argonaute RISC catalytic component 1 (AGO3), Sus scrofa

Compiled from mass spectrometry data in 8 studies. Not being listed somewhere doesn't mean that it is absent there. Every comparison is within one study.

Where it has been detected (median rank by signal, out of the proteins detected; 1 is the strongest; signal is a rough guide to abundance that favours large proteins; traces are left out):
pituitary gland: #980 of 6400 (1 study)
pancreas: #1800 of 6500 (2 studies, 1500 to 2100)
right ventricle: #2100 of 5000 (1 study)
left atrium: #2100 of 5200 (1 study)
right atrium: #2100 of 5200 (1 study)
left ventricle: #2100 of 5000 (1 study)
lung: #2800 of 6100 (1 study)
cerebral cortex: #2700 of 4600 (1 study)
pancreatic ductal organoids: #3900 of 8300 (1 study)
longissimus dorsi muscle: #3100 of 5100 (1 study)